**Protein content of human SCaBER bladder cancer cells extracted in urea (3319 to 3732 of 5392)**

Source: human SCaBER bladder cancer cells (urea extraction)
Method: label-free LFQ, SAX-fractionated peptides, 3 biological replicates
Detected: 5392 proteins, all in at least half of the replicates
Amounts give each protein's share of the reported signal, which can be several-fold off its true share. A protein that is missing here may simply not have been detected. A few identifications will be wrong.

rank	symbol	protein name	share (ppm)	detected in
3319	YEATS2	YEATS domain-containing protein 2	13	3/3
3320	CDH8	Cadherin-8	13	3/3
3321	RMDN3	Regulator of microtubule dynamics protein 3	13	3/3
3322	VPS51	Vacuolar protein sorting-associated protein 51 homolog	13	3/3
3323	SH3BGRL3	SH3 domain-binding glutamic acid-rich-like protein 3	13	3/3
3324	SNX17	Sorting nexin-17	13	3/3
3325	MDC1	Mediator of DNA damage checkpoint protein 1	13	3/3
3326	PPIP5K2	Inositol hexakisphosphate and diphosphoinositol-pentakisphosphate kinase 2	13	3/3
3327	TBC1D15	TBC1 domain family member 15	13	3/3
3328	RTF1	RNA polymerase-associated protein RTF1 homolog	13	3/3
3329	MAD1L1	Mitotic spindle assembly checkpoint protein MAD1	13	3/3
3330	MYD88	Myeloid differentiation primary response protein MyD88	13	3/3
3331	OAS1	2'-5'-oligoadenylate synthase 1	13	3/3
3332	DCBLD1	Discoidin, CUB and LCCL domain-containing protein 1	13	3/3
3333	RGPD4	RanBP2-like and GRIP domain-containing protein 4	13	3/3
3334	LEMD2	LEM domain-containing protein 2	13	3/3
3335	ATP5MF	ATP synthase F(0) complex subunit f, mitochondrial	13	3/3
3336	DDHD1	Phospholipase DDHD1	13	3/3
3337	ZFYVE9	Zinc finger FYVE domain-containing protein 9	13	3/3
3338	RNF7	RING-box protein 2	13	3/3
3339	HMCES	Abasic site processing protein HMCES	13	3/3
3340	SRSF11	Serine/arginine-rich splicing factor 11	13	3/3
3341	CHMP4B	Charged multivesicular body protein 4b	13	3/3
3342	CDYL	Chromodomain Y-like protein	13	3/3
3343	ERCC3	General transcription and DNA repair factor IIH helicase/translocase subunit XPB	13	3/3
3344	ADIRF	Adipogenesis regulatory factor	13	3/3
3345	SPECC1	Cytospin-B	13	3/3
3346	UBE2T	Ubiquitin-conjugating enzyme E2 T	13	3/3
3347	INTS7	Integrator complex subunit 7	13	3/3
3348	PRKACA	cAMP-dependent protein kinase catalytic subunit alpha	13	3/3
3349	HPS6	BLOC-2 complex member HPS6	13	3/3
3350	FILIP1L	Filamin A-interacting protein 1-like	13	3/3
3351	MALT1	Mucosa-associated lymphoid tissue lymphoma translocation protein 1	13	3/3
3352	CPSF4	Cleavage and polyadenylation specificity factor subunit 4	13	3/3
3353	NF2	Merlin	13	3/3
3354	AHR	Aryl hydrocarbon receptor	13	3/3
3355	REPS1	RalBP1-associated Eps domain-containing protein 1	13	3/3
3356	GTPBP3	5-taurinomethyluridine-[tRNA] synthase subunit GTPB3, mitochondrial	13	3/3
3357	MCAT	Malonyl-CoA-acyl carrier protein transacylase, mitochondrial	13	3/3
3358	DSE	Dermatan-sulfate epimerase	13	3/3
3359	Q6ZSR9	Uncharacterized protein FLJ45252	13	3/3
3360	RSBN1L	Lysine-specific demethylase RSBN1L	13	3/3
3361	UFSP2	Ufm1-specific protease 2	13	3/3
3362	ACOT11	Acyl-coenzyme A thioesterase 11	13	3/3
3363	MTO1	5-taurinomethyluridine-[tRNA] synthase subunit MTO1, mitochondrial	13	3/3
3364	ZNF280C	Zinc finger protein 280C	13	3/3
3365	SBF1	Myotubularin-related protein 5	13	3/3
3366	KAT8	Histone acetyltransferase KAT8	13	3/3
3367	OPTN	Optineurin	13	3/3
3368	PNKP	Bifunctional polynucleotide phosphatase/kinase	13	3/3
3369	UBP1	Upstream-binding protein 1	13	3/3
3370	NT5C3B	7-methylguanosine phosphate-specific 5'-nucleotidase	13	3/3
3371	SFSWAP	Splicing factor, suppressor of white-apricot homolog	13	3/3
3372	TRAPPC1	Trafficking protein particle complex subunit 1	13	3/3
3373	WARS2	Tryptophan--tRNA ligase, mitochondrial	13	3/3
3374	RMND5A	E3 ubiquitin-protein transferase RMND5A	13	3/3
3375	VWA1	von Willebrand factor A domain-containing protein 1	13	3/3
3376	TENM3	Teneurin-3	13	3/3
3377	GABPA	GA-binding protein alpha chain	13	3/3
3378	SCAMP3	Secretory carrier-associated membrane protein 3	13	3/3
3379	EXT2	Exostosin-2	13	3/3
3380	PLPP2	Phospholipid phosphatase 2	13	3/3
3381	LTV1	Protein LTV1 homolog	13	3/3
3382	ASS1	Argininosuccinate synthase	13	3/3
3383	RFC1	Replication factor C subunit 1	13	3/3
3384	TRIM27	Zinc finger protein RFP	13	3/3
3385	ABHD17B	Alpha/beta hydrolase domain-containing protein 17B	13	3/3
3386	TRAF7	E3 ubiquitin-protein ligase TRAF7	12	3/3
3387	ATE1	Arginyl-tRNA--protein transferase 1	12	3/3
3388	PELO	Protein pelota homolog	12	3/3
3389	TRAPPC13	Trafficking protein particle complex subunit 13	12	3/3
3390	RBM34	RNA-binding protein 34	12	3/3
3391	DOP1B	Protein DOP1B	12	3/3
3392	ZFYVE26	Zinc finger FYVE domain-containing protein 26	12	3/3
3393	TAF2	Transcription initiation factor TFIID subunit 2	12	3/3
3394	SRBD1	S1 RNA-binding domain-containing protein 1	12	3/3
3395	TMEM223	Transmembrane protein 223	12	3/3
3396	TAOK3	Serine/threonine-protein kinase TAO3	12	3/3
3397	CDC42EP2	Cdc42 effector protein 2	12	3/3
3398	ZWILCH	Protein zwilch homolog	12	3/3
3399	MARS2	Methionine--tRNA ligase, mitochondrial	12	3/3
3400	ZC3H11A	Zinc finger CCCH domain-containing protein 11A	12	3/3
3401	ATP5ME	ATP synthase F(0) complex subunit e, mitochondrial	12	3/3
3402	PRKAG1	5'-AMP-activated protein kinase subunit gamma-1	12	3/3
3403	CAMSAP2	Calmodulin-regulated spectrin-associated protein 2	12	3/3
3404	PRKCA	Protein kinase C alpha type	12	3/3
3405	ATP6AP2	Renin receptor	12	3/3
3406	ATRN	Attractin	12	3/3
3407	ORC4	Origin recognition complex subunit 4	12	3/3
3408	TFAM	Transcription factor A, mitochondrial	12	3/3
3409	NDUFV3	NADH dehydrogenase [ubiquinone] flavoprotein 3, mitochondrial	12	3/3
3410	MYCBP2	E3 ubiquitin-protein ligase MYCBP2	12	3/3
3411	MYH14	Myosin-14	12	3/3
3412	MANBA	Beta-mannosidase	12	3/3
3413	ERCC6L	DNA excision repair protein ERCC-6-like	12	3/3
3414	STX5	Syntaxin-5	12	3/3
3415	DDX3Y	ATP-dependent RNA helicase DDX3Y	12	3/3
3416	VGLL4	Transcription cofactor vestigial-like protein 4	12	3/3
3417	SBNO1	Protein strawberry notch homolog 1	12	3/3
3418	APP	Amyloid-beta precursor protein	12	3/3
3419	TAF9	Transcription initiation factor TFIID subunit 9	12	3/3
3420	GRB2	Growth factor receptor-bound protein 2	12	3/3
3421	MIDEAS	Mitotic deacetylase-associated SANT domain protein	12	3/3
3422	PANK3	Pantothenate kinase 3	12	3/3
3423	NHERF1	Na(+)/H(+) exchange regulatory cofactor NHE-RF1	12	3/3
3424	FAF1	FAS-associated factor 1	12	3/3
3425	GALK1	Galactokinase	12	3/3
3426	KRR1	KRR1 small subunit processome component homolog	12	3/3
3427	FXR2	RNA-binding protein FXR2	12	3/3
3428	PLAU	Urokinase-type plasminogen activator	12	3/3
3429	LLGL1	Lethal(2) giant larvae protein homolog 1	12	3/3
3430	ENDOD1	Endonuclease domain-containing 1 protein	12	3/3
3431	LNPEP	Leucyl-cystinyl aminopeptidase	12	3/3
3432	HDDC2	5'-deoxynucleotidase HDDC2	12	3/3
3433	TNRC6B	Trinucleotide repeat-containing gene 6B protein	12	3/3
3434	PARG	Poly(ADP-ribose) glycohydrolase	12	3/3
3435	DOCK5	Dedicator of cytokinesis protein 5	12	3/3
3436	TFAP2A/TFAP2E/TFAP2B	Transcription factor AP-2-alpha	12	3/3
3437	SLC44A1	Choline transporter-like protein 1	12	3/3
3438	GNA13	Guanine nucleotide-binding protein subunit alpha-13	12	3/3
3439	AK6	Adenylate kinase isoenzyme 6	12	3/3
3440	CMSS1	Protein CMSS1	12	3/3
3441	NUBPL	Iron-sulfur cluster transfer protein NUBPL	12	3/3
3442	MTM1	Myotubularin	12	3/3
3443	GPKOW	G-patch domain and KOW motifs-containing protein	12	3/3
3444	DNA2	DNA replication ATP-dependent helicase/nuclease DNA2	12	3/3
3445	NHSL1	NHS-like protein 1	12	3/3
3446	MRPL40	Large ribosomal subunit protein mL40	12	3/3
3447	EXOC2	Exocyst complex component 2	12	3/3
3448	TCTN3	Tectonic-3	12	3/3
3449	CNOT11	CCR4-NOT transcription complex subunit 11	12	3/3
3450	DOCK1	Dedicator of cytokinesis protein 1	12	3/3
3451	EAF1	ELL-associated factor 1	12	3/3
3452	VAPB	Vesicle-associated membrane protein-associated protein B/C	12	3/3
3453	ACTR10	Actin-related protein 10	12	3/3
3454	VTI1A	Vesicle transport through interaction with t-SNAREs homolog 1A	12	3/3
3455	GTF2H1	General transcription factor IIH subunit 1	12	3/3
3456	SLC30A1	Proton-coupled zinc antiporter SLC30A1	12	3/3
3457	IAH1	Isoamyl acetate-hydrolyzing esterase 1 homolog	12	3/3
3458	SNX8	Sorting nexin-8	12	3/3
3459	RING1	E3 ubiquitin-protein ligase RING1	12	3/3
3460	ASMTL	Probable bifunctional dTTP/UTP pyrophosphatase/methyltransferase protein	12	3/3
3461	HAGH	Hydroxyacylglutathione hydrolase, mitochondrial	12	3/3
3462	CDK5RAP1	Mitochondrial tRNA methylthiotransferase CDK5RAP1	12	3/3
3463	GNL1	Guanine nucleotide-binding protein-like 1	12	3/3
3464	ASCC2	Activating signal cointegrator 1 complex subunit 2	12	3/3
3465	RC3H1	Roquin-1	12	3/3
3466	GRB7	Growth factor receptor-bound protein 7	12	3/3
3467	PMM2	Phosphomannomutase 2	12	3/3
3468	UBE2S	Ubiquitin-conjugating enzyme E2 S	12	3/3
3469	WDR55	WD repeat-containing protein 55	12	3/3
3470	PHF6	PHD finger protein 6	12	3/3
3471	MTA3	Metastasis-associated protein MTA3	12	3/3
3472	CRTAP	Cartilage-associated protein	12	3/3
3473	AUP1	Lipid droplet-regulating VLDL assembly factor AUP1	12	3/3
3474	ENY2	Transcription and mRNA export factor ENY2	12	3/3
3475	MICOS10	MICOS complex subunit MIC10	12	3/3
3476	SEMA3A	Semaphorin-3A	12	3/3
3477	THEM6	Protein THEM6	12	3/3
3478	IGSF3	Immunoglobulin superfamily member 3	12	3/3
3479	KIFAP3	Kinesin-associated protein 3	12	3/3
3480	NTHL1	Endonuclease III-like protein 1	12	3/3
3481	NELFCD	Negative elongation factor C/D	12	3/3
3482	CZIB	CXXC motif containing zinc binding protein	12	3/3
3483	USP3	Ubiquitin carboxyl-terminal hydrolase 3	12	3/3
3484	RAPH1	Ras-associated and pleckstrin homology domains-containing protein 1	11	3/3
3485	BRD2	Bromodomain-containing protein 2	11	3/3
3486	CEP170B	Centrosomal protein of 170 kDa protein B	11	3/3
3487	MRPL13	Large ribosomal subunit protein uL13m	11	3/3
3488	NDUFS6	NADH dehydrogenase [ubiquinone] iron-sulfur protein 6, mitochondrial	11	3/3
3489	SPECC1L	Cytospin-A	11	3/3
3490	DDX10	Probable ATP-dependent RNA helicase DDX10	11	3/3
3491	UQCC2	Ubiquinol-cytochrome c reductase complex assembly factor 2	11	3/3
3492	DAXX	Death domain-associated protein 6	11	3/3
3493	TRIP4	Activating signal cointegrator 1	11	3/3
3494	DUS2	tRNA-dihydrouridine(20) synthase [NAD(P)+]-like	11	3/3
3495	SLC27A4	Long-chain fatty acid transport protein 4	11	3/3
3496	CCDC25	Coiled-coil domain-containing protein 25	11	3/3
3497	PHF3	PHD finger protein 3	11	3/3
3498	PGP	Glycerol-3-phosphate phosphatase	11	3/3
3499	NFAT5	Nuclear factor of activated T-cells 5	11	3/3
3500	INTS10	Integrator complex subunit 10	11	3/3
3501	EIF4G3	Eukaryotic translation initiation factor 4 gamma 3	11	3/3
3502	MIB1	E3 ubiquitin-protein ligase MIB1	11	3/3
3503	FADS1	Acyl-CoA (8-3)-desaturase	11	3/3
3504	WWP2	NEDD4-like E3 ubiquitin-protein ligase WWP2	11	3/3
3505	STK4	Serine/threonine-protein kinase 4	11	3/3
3506	TDP2	Tyrosyl-DNA phosphodiesterase 2	11	3/3
3507	WDR33	pre-mRNA 3' end processing protein WDR33	11	3/3
3508	DHX33	ATP-dependent RNA helicase DHX33	11	3/3
3509	PURA	Transcriptional activator protein Pur-alpha	11	3/3
3510	ADI1	Acireductone dioxygenase	11	3/3
3511	INTS8	Integrator complex subunit 8	11	3/3
3512	PUM1	Pumilio homolog 1	11	3/3
3513	APTX	Aprataxin	11	3/3
3514	MFF	Mitochondrial fission factor	11	3/3
3515	CUL5	Cullin-5	11	3/3
3516	PDXP	Chronophin	11	3/3
3517	SUCLG2	Succinate--CoA ligase [GDP-forming] subunit beta, mitochondrial	11	3/3
3518	CXXC1	CXXC-type zinc finger protein 1	11	3/3
3519	FARS2	Phenylalanine--tRNA ligase, mitochondrial	11	3/3
3520	MAPK3	Mitogen-activated protein kinase 3	11	3/3
3521	MFGE8	Lactadherin	11	3/3
3522	EPHX2	Bifunctional epoxide hydrolase 2	11	3/3
3523	BET1	BET1 homolog	11	3/3
3524	EIPR1	EARP and GARP complex-interacting protein 1	11	3/3
3525	PTPRZ1	Receptor-type tyrosine-protein phosphatase zeta	11	3/3
3526	ZMYND8	MYND-type zinc finger-containing chromatin reader ZMYND8	11	3/3
3527	MED13	Mediator of RNA polymerase II transcription subunit 13	11	3/3
3528	FAIM	Fas apoptotic inhibitory molecule 1	11	3/3
3529	SUSD2	Sushi domain-containing protein 2	11	3/3
3530	RICTOR	Rapamycin-insensitive companion of mTOR	11	3/3
3531	NOSIP	Nitric oxide synthase-interacting protein	11	3/3
3532	DSC2	Desmocollin-2	11	3/3
3533	NACC1	Nucleus accumbens-associated protein 1	11	3/3
3534	AHDC1	Transcription factor Gibbin	11	3/3
3535	PTRH1	Peptidyl-tRNA hydrolase	11	3/3
3536	PRC1	Protein regulator of cytokinesis 1	11	3/3
3537	LARP4	La-related protein 4	11	3/3
3538	WDR48	WD repeat-containing protein 48	11	3/3
3539	RTTN	Rotatin	11	3/3
3540	ATL2	Atlastin-2	11	3/3
3541	ATP6AP1	V-type proton ATPase subunit S1	11	3/3
3542	AKAP1	A-kinase anchor protein 1, mitochondrial	11	3/3
3543	TMEM87A	Transmembrane protein 87A	11	3/3
3544	RFK	Riboflavin kinase	11	3/3
3545	ARIH1	E3 ubiquitin-protein ligase ARIH1	11	3/3
3546	ARFGAP1	ADP-ribosylation factor GTPase-activating protein 1	11	3/3
3547	PREB	Guanine nucleotide-exchange factor SEC12	11	3/3
3548	HP1BP3	Heterochromatin protein 1-binding protein 3	11	3/3
3549	NUDT2	Bis(5'-nucleosyl)-tetraphosphatase [asymmetrical]	11	3/3
3550	TCF12	Transcription factor 12	11	3/3
3551	COL5A1	Collagen alpha-1(V) chain	11	3/3
3552	SCAF4	SR-related and CTD-associated factor 4	11	3/3
3553	PPOX	Protoporphyrinogen oxidase	11	3/3
3554	C11orf54	Ester hydrolase C11orf54	11	3/3
3555	ATP5PF	ATP synthase peripheral stalk subunit F6, mitochondrial	11	3/3
3556	SZT2	KICSTOR complex protein SZT2	11	3/3
3557	PPM1B	Protein phosphatase 1B	11	3/3
3558	MAP3K4	Mitogen-activated protein kinase kinase kinase 4	11	3/3
3559	PNPO	Pyridoxine-5'-phosphate oxidase	11	3/3
3560	ATG16L1	Autophagy-related protein 16-1	11	3/3
3561	CDCA2	Cell division cycle-associated protein 2	11	3/3
3562	CDC45	Cell division control protein 45 homolog	11	3/3
3563	IMPACT	Protein IMPACT	11	3/3
3564	PHLPP1	PH domain leucine-rich repeat-containing protein phosphatase 1	11	3/3
3565	KMT2B	Histone-lysine N-methyltransferase 2B	11	3/3
3566	SPIN1	Spindlin-1	11	3/3
3567	PROCR	Endothelial protein C receptor	11	3/3
3568	THOC7	THO complex subunit 7	11	3/3
3569	NRP1	Neuropilin-1	11	3/3
3570	NSMCE2	E3 SUMO-protein ligase NSE2	11	3/3
3571	TEPSIN	AP-4 complex accessory subunit Tepsin	11	3/3
3572	CBL	E3 ubiquitin-protein ligase CBL	11	3/3
3573	TRIM65	E3 ubiquitin-protein ligase TRIM65	11	3/3
3574	ASH2L	Set1/Ash2 histone methyltransferase complex subunit ASH2	11	3/3
3575	TMSB4X	Thymosin beta-4	11	3/3
3576	SMC6	Structural maintenance of chromosomes protein 6	11	3/3
3577	NUMB	Protein numb homolog	11	3/3
3578	HAUS1	HAUS augmin-like complex subunit 1	11	3/3
3579	CPA4	Carboxypeptidase A4	11	3/3
3580	DTWD2	tRNA-uridine aminocarboxypropyltransferase 2	11	2/3
3581	CUL7	Cullin-7	11	3/3
3582	EDRF1	Erythroid differentiation-related factor 1	11	3/3
3583	SNX2	Sorting nexin-2	11	3/3
3584	GNL2	Nucleolar GTP-binding protein 2	11	3/3
3585	RAB31	Ras-related protein Rab-31	11	3/3
3586	MRFAP1/MRFAP1L1	MORF4 family-associated protein 1	11	3/3
3587	GPATCH4	G patch domain-containing protein 4	10	3/3
3588	CSTB	Cystatin-B	10	3/3
3589	B3GLCT	Beta-1,3-glucosyltransferase	10	3/3
3590	LPGAT1	Acyl-CoA:lysophosphatidylglycerol acyltransferase 1	10	3/3
3591	DHRS7B	Dehydrogenase/reductase SDR family member 7B	10	3/3
3592	TXNDC15	Thioredoxin domain-containing protein 15	10	3/3
3593	CGGBP1	CGG triplet repeat-binding protein 1	10	3/3
3594	GNPDA2	Glucosamine-6-phosphate deaminase 2	10	3/3
3595	TRNT1	CCA tRNA nucleotidyltransferase 1, mitochondrial	10	3/3
3596	KIF13B	Kinesin-like protein KIF13B	10	3/3
3597	PAG1	Phosphoprotein associated with glycosphingolipid-enriched microdomains 1	10	3/3
3598	ACOT4	Peroxisomal succinyl-coenzyme A thioesterase	10	3/3
3599	SH3GLB2	Endophilin-B2	10	3/3
3600	SH2D4A	SH2 domain-containing protein 4A	10	3/3
3601	VPS18	Vacuolar protein sorting-associated protein 18 homolog	10	3/3
3602	PTPRE	Receptor-type tyrosine-protein phosphatase epsilon	10	3/3
3603	RNASET2	Ribonuclease T2	10	3/3
3604	RNGTT	mRNA-capping enzyme	10	3/3
3605	NSMAF	Protein FAN	10	3/3
3606	AGFG2	Arf-GAP domain and FG repeat-containing protein 2	10	3/3
3607	MAP9	Microtubule-associated protein 9	10	3/3
3608	PIK3C2A	Phosphatidylinositol 4-phosphate 3-kinase C2 domain-containing subunit alpha	10	3/3
3609	COMMD1	COMM domain-containing protein 1	10	3/3
3610	PSMG3	Proteasome assembly chaperone 3	10	3/3
3611	MIER3	Mesoderm induction early response protein 3	10	3/3
3612	COX6A1	Cytochrome c oxidase subunit 6A1, mitochondrial	10	3/3
3613	B4GAT1	Beta-1,4-glucuronyltransferase 1	10	3/3
3614	SCLY	Selenocysteine lyase	10	3/3
3615	ANXA9	Annexin A9	10	3/3
3616	HIRA	Protein HIRA	10	3/3
3617	RELB	Transcription factor RelB	10	3/3
3618	DHX37	Probable ATP-dependent RNA helicase DHX37	10	3/3
3619	ATP6V0D2	V-type proton ATPase subunit d 2	10	3/3
3620	SUGP2	SURP and G-patch domain-containing protein 2	10	3/3
3621	SPTLC3	Serine palmitoyltransferase 3	10	3/3
3622	IKBKB	Inhibitor of nuclear factor kappa-B kinase subunit beta	10	3/3
3623	DHODH	Dihydroorotate dehydrogenase (quinone), mitochondrial	10	3/3
3624	RXRB	Retinoic acid receptor RXR-beta	10	3/3
3625	SGF29	SAGA-associated factor 29	10	3/3
3626	MED24	Mediator of RNA polymerase II transcription subunit 24	10	3/3
3627	CHAMP1	Chromosome alignment-maintaining phosphoprotein 1	10	3/3
3628	USP25	Ubiquitin carboxyl-terminal hydrolase 25	10	3/3
3629	PCF11	Pre-mRNA cleavage complex 2 protein Pcf11	10	3/3
3630	DDX41	Probable ATP-dependent RNA helicase DDX41	10	3/3
3631	ZFYVE16	Zinc finger FYVE domain-containing protein 16	10	3/3
3632	QSER1	Glutamine and serine-rich protein 1	10	3/3
3633	SEPTIN6	Septin-6	10	3/3
3634	TMEM87B	Transmembrane protein 87B	10	3/3
3635	LRRC1	Leucine-rich repeat-containing protein 1	10	3/3
3636	RPTOR	Regulatory-associated protein of mTOR	10	3/3
3637	UBR7	Putative E3 ubiquitin-protein ligase UBR7	10	3/3
3638	OGFR	Opioid growth factor receptor	10	3/3
3639	FAM98A	Protein FAM98A	10	3/3
3640	NNMT	Nicotinamide N-methyltransferase	10	3/3
3641	CRNKL1	Crooked neck-like protein 1	10	3/3
3642	CASP10	Caspase-10	10	3/3
3643	MMP13	Collagenase 3	10	3/3
3644	SCLT1	Sodium channel and clathrin linker 1	10	3/3
3645	MAF1	Repressor of RNA polymerase III transcription MAF1 homolog	10	3/3
3646	SNAP29	Synaptosomal-associated protein 29	9.9	3/3
3647	ZMYM1	Zinc finger MYM-type protein 1	9.9	3/3
3648	SETD1A	Histone-lysine N-methyltransferase SETD1A	9.9	3/3
3649	TTI2	TELO2-interacting protein 2	9.9	3/3
3650	XIAP	E3 ubiquitin-protein ligase XIAP	9.9	3/3
3651	ASF1A	Histone chaperone ASF1A	9.9	3/3
3652	SELENOI	Ethanolaminephosphotransferase 1	9.9	3/3
3653	SPINT2	Kunitz-type protease inhibitor 2	9.9	3/3
3654	MATN2	Matrilin-2	9.9	3/3
3655	LCMT2	tRNA wybutosine-synthesizing protein 4	9.9	3/3
3656	DNAJA4	DnaJ homolog subfamily A member 4	9.9	3/3
3657	DMXL2	DmX-like protein 2	9.9	3/3
3658	CEP76	Centrosomal protein of 76 kDa	9.9	3/3
3659	CASK	Peripheral plasma membrane protein CASK	9.9	3/3
3660	RWDD3	RWD domain-containing protein 3	9.8	3/3
3661	PTGR2	Prostaglandin reductase 2	9.8	3/3
3662	FNTA	Protein farnesyltransferase/geranylgeranyltransferase type-1 subunit alpha	9.8	3/3
3663	SFXN3	Sideroflexin-3	9.8	3/3
3664	CLK3	Dual specificity protein kinase CLK3	9.8	3/3
3665	TSPYL1	Testis-specific Y-encoded-like protein 1	9.8	3/3
3666	RBM42	RNA-binding protein 42	9.8	3/3
3667	BPTF	Nucleosome-remodeling factor subunit BPTF	9.8	3/3
3668	MADD	MAP kinase-activating death domain protein	9.8	3/3
3669	TAMM41	Phosphatidate cytidylyltransferase, mitochondrial	9.7	3/3
3670	SIN3A	Paired amphipathic helix protein Sin3a	9.7	3/3
3671	SUMF1	Formylglycine-generating enzyme	9.7	3/3
3672	PITPNM1	Membrane-associated phosphatidylinositol transfer protein 1	9.7	3/3
3673	CPT2	Carnitine O-palmitoyltransferase 2, mitochondrial	9.6	3/3
3674	SPG11	Spatacsin	9.6	3/3
3675	ATG5	Autophagy protein 5	9.6	3/3
3676	ANKRD2	Ankyrin repeat domain-containing protein 2	9.6	3/3
3677	KMT2A	Histone-lysine N-methyltransferase 2A	9.6	3/3
3678	CHST11	Carbohydrate sulfotransferase 11	9.6	3/3
3679	TENT4B	Terminal nucleotidyltransferase 4B	9.6	3/3
3680	SUPV3L1	ATP-dependent RNA helicase SUPV3L1, mitochondrial	9.6	3/3
3681	ENOSF1	Mitochondrial enolase superfamily member 1	9.6	3/3
3682	DCAF13	DDB1- and CUL4-associated factor 13	9.6	3/3
3683	PRORP	Mitochondrial ribonuclease P catalytic subunit	9.6	3/3
3684	SH3GL1	Endophilin-A2	9.6	3/3
3685	DDX59	Probable ATP-dependent RNA helicase DDX59	9.6	3/3
3686	RBM6	RNA-binding protein 6	9.6	3/3
3687	MAP3K6	Mitogen-activated protein kinase kinase kinase 6	9.6	3/3
3688	ATF7IP	Activating transcription factor 7-interacting protein 1	9.6	3/3
3689	PLD1	Phospholipase D1	9.5	3/3
3690	DNLZ	DNL-type zinc finger protein	9.5	2/3
3691	B4GALT3	Beta-1,4-galactosyltransferase 3	9.5	3/3
3692	CD276	CD276 antigen	9.5	3/3
3693	LSM3	U6 snRNA-associated Sm-like protein LSm3	9.5	2/3
3694	ECI2	Enoyl-CoA delta isomerase 2	9.5	3/3
3695	FAM83B	Protein FAM83B	9.5	3/3
3696	SDR16C5	Epidermal retinol dehydrogenase 2	9.5	3/3
3697	SRCAP	Helicase SRCAP	9.5	3/3
3698	CROT	Peroxisomal carnitine O-octanoyltransferase	9.5	3/3
3699	RPIA	Ribose-5-phosphate isomerase	9.5	3/3
3700	HDAC6	Protein deacetylase HDAC6	9.5	3/3
3701	ITPR2	Inositol 1,4,5-trisphosphate-gated calcium channel ITPR2	9.5	3/3
3702	CCDC124	Coiled-coil domain-containing protein 124	9.5	3/3
3703	DCAF6	DDB1- and CUL4-associated factor 6	9.5	3/3
3704	FTH1	Ferritin heavy chain	9.5	3/3
3705	NDUFA8	NADH dehydrogenase [ubiquinone] 1 alpha subcomplex subunit 8	9.4	2/3
3706	PPIP5K1	Inositol hexakisphosphate and diphosphoinositol-pentakisphosphate kinase 1	9.4	3/3
3707	FHIP1B	FHF complex subunit HOOK-interacting protein 1B	9.4	3/3
3708	SGK3	Serine/threonine-protein kinase Sgk3	9.4	3/3
3709	PHLDA2	Pleckstrin homology-like domain family A member 2	9.4	3/3
3710	GATD1	Glutamine amidotransferase-like class 1 domain-containing protein 1	9.4	3/3
3711	CNOT9	CCR4-NOT transcription complex subunit 9	9.4	3/3
3712	PNPLA6	Patatin-like phospholipase domain-containing protein 6	9.4	3/3
3713	ATP6V0A1	V-type proton ATPase 116 kDa subunit a 1	9.4	3/3
3714	SMARCA1	SWI/SNF-related matrix-associated actin-dependent regulator of chromatin subfamily A member 1	9.4	3/3
3715	USP47	Ubiquitin carboxyl-terminal hydrolase 47	9.4	3/3
3716	ECE2	Endothelin-converting enzyme 2	9.4	3/3
3717	ANKRD52	Serine/threonine-protein phosphatase 6 regulatory ankyrin repeat subunit C	9.4	3/3
3718	NAB2	NGFI-A-binding protein 2	9.4	3/3
3719	RNF181	E3 ubiquitin-protein ligase RNF181	9.3	3/3
3720	MGME1	Mitochondrial genome maintenance exonuclease 1	9.3	3/3
3721	HDHD3	Haloacid dehalogenase-like hydrolase domain-containing protein 3	9.3	3/3
3722	TMEM230	Transmembrane protein 230	9.3	3/3
3723	HASPIN	Serine/threonine-protein kinase haspin	9.3	3/3
3724	MUC4	Mucin-4	9.3	3/3
3725	FBXO21	F-box only protein 21	9.3	3/3
3726	ATRX	Transcriptional regulator ATRX	9.3	3/3
3727	IQGAP3	Ras GTPase-activating-like protein IQGAP3	9.3	3/3
3728	CRYZL1	Quinone oxidoreductase-like protein 1	9.2	3/3
3729	NCOR1	Nuclear receptor corepressor 1	9.2	3/3
3730	MAPK8	Mitogen-activated protein kinase 8	9.2	3/3
3731	CRYBG2	Beta/gamma crystallin domain-containing protein 2	9.2	3/3
3732	AASS	Alpha-aminoadipic semialdehyde synthase, mitochondrial	9.2	3/3